## KLF13 (Krueppel-like factor 13) in Homo sapiens

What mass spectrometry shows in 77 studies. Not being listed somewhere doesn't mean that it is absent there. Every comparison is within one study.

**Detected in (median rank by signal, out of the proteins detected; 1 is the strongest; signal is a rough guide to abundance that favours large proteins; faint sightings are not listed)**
- Merkel cell carcinoma xenograft tumor (Homo sapiens with Mus musculus) — rank 2500 of 11000 (1 study)
- pelvis bone marrow — rank 2500 of 5500 (1 study)
- CD4+ CAR-T cells — rank 2900 of 5100 (1 study)
- KM12 cells — rank 3600 of 6700 (1 study)
- MV4-11 cells — rank 3800 of 7400 (1 study)
- A549 cells — rank 3900 of 7600 (2 studies, 3800 to 4000)
- Ramos cells — rank 3700 of 6800 (1 study)
- CD4+ T cells — rank 4000 of 7700 (2 studies, 3300 to 4600)
- AML cells — rank 3700 of 6600 (1 study)
- memory T cells — rank 3500 of 5500 (1 study)
- SK-N-BE(2) cells — rank 4100 of 7600 (1 study)
- NCI-H929 cells — rank 4400 of 8500 (1 study)
- T cells — rank 3600 of 5400 (1 study)
- peripheral blood mononuclear cells — rank 4100 of 6600 (1 study)
- OPM-2 cells — rank 4500 of 8100 (1 study)
- Jurkat cells — rank 4600 of 8300 (2 studies, 3800 to 5300)
- U2OS cells — rank 4700 of 8700 (3 studies, 4500 to 5400)
- JJN-3 cells — rank 4700 of 8400 (1 study)
- RC-K8 cells — rank 4700 of 7800 (1 study)
- MM.1S cells — rank 4500 of 7000 (3 studies, 3800 to 4700)
- TEX cells — rank 4400 of 6800 (1 study)
- MOLM-13 cells — rank 4400 of 6600 (2 studies, 2300 to 6400)
- HMy2.C1R cells — rank 4800 of 7700 (1 study)
- colon organoids — rank 4600 of 6800 (1 study)
- PSN1 cells — rank 5300 of 8900 (1 study)
- SH-SY5Y cells — rank 5200 of 8300 (2 studies, 4300 to 6100)
- OCI-Ly1 cells — rank 5000 of 7900 (1 study)
- HEK293T cells — rank 5100 of 7700 (2 studies, 3400 to 6700)
- SW620 cells — rank 4900 of 7200 (1 study)
- D283 Med cells — rank 5900 of 9600 (1 study)
- leukemic stem/progenitor cells — rank 5500 of 7800 (1 study)
- mobilized peripheral blood CD34+ cells — rank 5600 of 8300 (1 study)

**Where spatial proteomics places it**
- nucleus — NCI-H1975 cells, NCI-H2009 cells, NCI-H727 cells

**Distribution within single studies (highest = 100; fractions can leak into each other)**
- haematopoietic and lymphoid cancer cell lines 100, autonomic ganglia cancer cell lines 45, large intestine cancer cell lines 45, stomach cancer cell lines 44, down to biliary tract cancer cell lines 21
- HCC1143 cells 100, SUM149PT cells 81, MDA-MB-157 cells 67, BT-20 cells 44, down to T47D cells 27
- HCC1599 cells 100, HCC1937 cells 83, HCC2157 cells 81, MDA-MB-468 cells 65, down to MDA-MB-453 cells 49
- Kasumi-10 cells 100, TALL-104 cells 81, COG-LL-317 cells 80, ALL-PO cells 76, down to HAL-01 cells 37
- fractions of neural stem cells: nucleus 100, whole 41, cytosol 23

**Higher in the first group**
- vemurafenib (24 h) vs untreated — human A375 melanoma cells — 4.2× (n=3)
- TGS1 knockdown vs control shRNA — human acute myeloid leukaemia cells — 1.5× (n=3)
- EBV infection (2 days) vs uninfected — primary B cells isolated from human peripheral blood and cultured — 1.3× (n=3)
- Torin vs DMSO — cultured human cells (FamC set) — 1.3× (n=4)
- Torin plus CK2 inhibitor vs Torin alone — cultured human cells (FamC set) — 1.4× (n=4)
- Torin plus CK2 inhibitor vs Torin alone — cultured human cells (FamB set) — 1.8× (n=4)
- late basophilic stage vs proerythroblast/early basophilic stage — FACS-sorted erythroid cells from in vitro differentiation of human CD34+ hematopoietic stem and progenitor cells — 1.8× (n=4)
- chronic heat stress 39 °C for 1 day vs 37 °C, wild type — human HEK293T cells — 3.1× (n=3)
- chronic heat stress 39 °C for 4 days vs 37 °C, wild type — human HEK293T cells — 3.4× (n=3)
- day 11 vs day 7 of culture — human hematopoietic stem cells cultured ex vivo — 3.1× (n=4)
- 8 uM Bortezomib (4 h) vs untreated, proliferative cells — human IMR90 lung fibroblasts — 1.7× (n=4)
- 8 uM Bortezomib (4 h) vs untreated, senescent cells — human IMR90 lung fibroblasts — 2× (n=4)
- day 6 vs day 0 of neuronal differentiation — H9 human embryonic stem cells differentiating into induced neurons by NGN2 induction — 1.8× (n=2)
- day 10 vs day 0 of neuronal differentiation — H9 human embryonic stem cells differentiating into induced neurons by NGN2 induction — 2.3× (n=2)
- day 12 vs day 0 of neuronal differentiation — H9 human embryonic stem cells differentiating into induced neurons by NGN2 induction — 2.4× (n=2)
- passage 0 vs day 17 of differentiation — human induced pluripotent stem cells differentiated into keratinocytes in culture — 2× (n=5)
- day 3 of neuronal differentiation vs undifferentiated iPSCs — human KOLF2.1J iPSCs differentiated into neurons in culture — 4.9× (n=5)
- day 7 of neuronal differentiation vs undifferentiated iPSCs — human KOLF2.1J iPSCs differentiated into neurons in culture — 2.2× (n=5)
- ALKAL2 with lorlatinib vs ALKAL2 alone, 24 h — human NB1 neuroblastoma cells — 1.7× (n=2)
- RMC-7977 (168 h) vs DMSO — human PANC-1 pancreatic cancer cells — 4.4× (n=3)
- CTCF degradation by IAA (24 h) vs untreated — human SEM B-cell acute lymphoblastic leukemia cells carrying an auxin-inducible degron on CTCF — 1.4× (n=3)
- CTCF degradation by IAA (48 h) vs untreated — human SEM B-cell acute lymphoblastic leukemia cells carrying an auxin-inducible degron on CTCF — 1.5× (n=3)
- differentiated vs undifferentiated, wild type — human SH-SY5Y neuroblastoma cells — 4.2× (n=3)
- laminar shear stress vs static — human umbilical vein endothelial cells (HUVEC) cultured under flow or static conditions — 1.8× (n=4)

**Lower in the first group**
- 22Rv1 prostate cancer cells vs benign RWPE-1 cells, both in MEM — human 22Rv1 prostate cancer cells vs human RWPE-1 benign prostate epithelial cells — quantified only in RWPE-1 MEM (n=3)
- gemcitabine (20 nM, 24 h) vs untreated — human A375 melanoma cells — 1.6× (n=3)
- bleomycin (60 ug/mL, 72 h) vs DMSO control — human A549 lung adenocarcinoma cells — 1.5× (n=5)
- influenza A virus infection (18 h) vs mock — human A549 cells — 2.7× (n=3)
- cisplatin vs dimethylformamide vehicle — human A549 lung carcinoma cells — 2× (n=5)
- STBD1 siRNA knockdown vs control siRNA — human clear cell renal cell carcinoma (ccRCC) cell line cells — 1.6× (n=3)
- orthochromatic stage vs polychromatophilic stage — FACS-sorted erythroid cells from in vitro differentiation of human CD34+ hematopoietic stem and progenitor cells — 1.7× (n=4)
- MLN4924 vs DMSO in complete medium — human HEK293T cells — 1.5× (n=4)
- acetaminophen plus interleukin-6 vs interleukin-6 alone — human HepG2 hepatoma cells — 2.4× (n=3)
- acetaminophen vs DMSO vehicle — human HepG2 hepatoma cells — 4.5× (n=3)
- narciclasine (24 h) vs DMSO — human HMC3 microglial cells — quantified only in DMSO control (n=3)
- DMAG-17 (3 days) vs untreated — proliferative early-passage human IMR90 lung fibroblasts — quantified only in untreated (n=3)
- day 7 of differentiation vs day 0 iPSCs — human Ff-I01 iPSCs differentiated into hepatocyte-like cells in 2D culture — 2.3× (n=3)
- LNCaP prostate cancer cells vs benign RWPE-1 cells, both in MEM — human LNCaP prostate cancer cells vs human RWPE-1 benign prostate epithelial cells — quantified only in RWPE-1 MEM (n=3)
- compound T (48 h) vs DMSO — human LNCaP cells — 2.5× (n=3)
- stimulation (anti-CD3/CD28, IL-12, IL-18, 18 h) vs IL-2 only — IL-2 expanded human MAIT cells isolated from blood and cultured — 2.4× (n=4)
- long-term estrogen deprivation vs parental regular medium — human MCF7 breast cancer cells — 5.9× (n=3)
- E14 (1 µM, 18 h) vs DMSO — human MM.1S multiple myeloma cells — 3.6× (n=4)
- IFN-γ (24 h) vs no IFN-γ, both with PTP4A1 siRNA — human NCI-H1944 lung adenocarcinoma cells — 1.3× (n=3)
- compound T (48 h) vs DMSO — human NCI-H660 cells — 3× (n=3)
- 3 nM carfilzomib (16 h) vs DMSO — human OPM2 multiple myeloma cells — 1.4× (n=3)
- ZNF217 knockout vs wild type — human RC-K8 lymphoma cell clones — 1.5× (n=4)
- 10 µM TBBPA vs DMSO (4 days) — in vitro differentiated human SGBS adipocytes — 2.1× (n=4)
- 10 µM TBBPS vs DMSO (4 days) — in vitro differentiated human SGBS adipocytes — 3.3× (n=4)
- 10 µM TCBPA vs DMSO (4 days) — in vitro differentiated human SGBS adipocytes — 2.6× (n=4)
- 10 µM TCBPS vs DMSO (4 days) — in vitro differentiated human SGBS adipocytes — 1.8× (n=4); this study has 5 more such comparisons
- chronic vs acute stimulation at day 6 — in vitro stimulated primary human T cells — 7.2× (n=3)
- chronic vs acute stimulation at day 8 — in vitro stimulated primary human T cells — 12× (n=3)
- 2% DMSO vs N2B27 medium without DMSO — human naive pluripotent stem cells differentiated in 2D culture toward trophectoderm — 1.8×

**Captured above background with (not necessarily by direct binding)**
- modified AMANZI A RNA pull-down vs sense control RNA pull-down — RNA pull-downs from nuclear extract of human cultured cells — 2.3× (n=3)

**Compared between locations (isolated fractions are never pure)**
- nucleus vs whole cell input — human neural stem cells — 2.4× higher (n=4)
- nucleus vs cytosol — human neural stem cells — 4.1× higher (n=4)

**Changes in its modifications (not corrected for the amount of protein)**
- S162 phosphorylation (Q9Y2Y9): 30 min anti-IgM stimulation vs unstimulated, both with DMSO solvent — human BL-2 Burkitt lymphoma cells — 1.3× lower (n=2)
- S162 phosphorylation (Q9Y2Y9): orthochromatic stage vs polychromatophilic stage — FACS-sorted erythroid cells from in vitro differentiation of human CD34+ hematopoietic stem and progenitor cells — 2.1× lower (n=4)
- S162 phosphorylation (Q9Y2Y9): MRTX1257 (24 h) vs DMSO — human NCI-H358 lung cancer cells — 1.4× higher (n=4)
- S162 phosphorylation (Q9Y2Y9): long-term estrogen-deprived (LTED) vs parental, both serum-starved and unstimulated — human MCF7 breast cancer cells — 24× lower (n=3)
- S162 phosphorylation (Q9Y2Y9): vvDD-IL2 vaccinia virus infection vs mock — human PANC-1 pancreatic carcinoma cells — 2× lower (n=4)
- S162 phosphorylation (Q9Y2Y9): copanlisib (24 h) vs vehicle control (24 h) — human pancreatic ductal adenocarcinoma cells — 2.6× higher (n=3)
- S162 phosphorylation (Q9Y2Y9): copanlisib plus subasumstat (24 h) vs vehicle control (24 h) — human pancreatic ductal adenocarcinoma cells — 3.3× higher (n=3)
- S162 phosphorylation (Q9Y2Y9): 10 µM L41 (72 h) vs untreated — human U251 glioblastoma cells — 2.2× higher (n=4)
- S268 phosphorylation (Q9Y2Y9): 10% serum (10 min) vs untreated — human BT-474 cells — 3.4× higher (n=4)
- S268 phosphorylation (Q9Y2Y9): 10% serum (10 min) vs untreated — human cardiac myocytes (HCM) in culture — 1.8× higher (n=4)
- S268 phosphorylation (Q9Y2Y9): 10% serum (10 min) vs untreated — human DLD-1 cells — 13× higher (n=4)
- S268 phosphorylation (Q9Y2Y9): 10% serum (10 min) vs untreated — human HaCaT cells — 53× higher (n=4)
- S268 phosphorylation (Q9Y2Y9): 10% serum (10 min) vs untreated — human ML-1 cells — 3.8× higher (n=4)
- S283 phosphorylation (Q9Y2Y9): copanlisib plus subasumstat (24 h) vs vehicle control (24 h) — human pancreatic ductal adenocarcinoma cells — 1.6× higher (n=3)
- T192 phosphorylation (Q9Y2Y9): 30 min anti-IgM stimulation vs unstimulated, both with DMSO solvent — human BL-2 Burkitt lymphoma cells — 4.3× lower (n=2)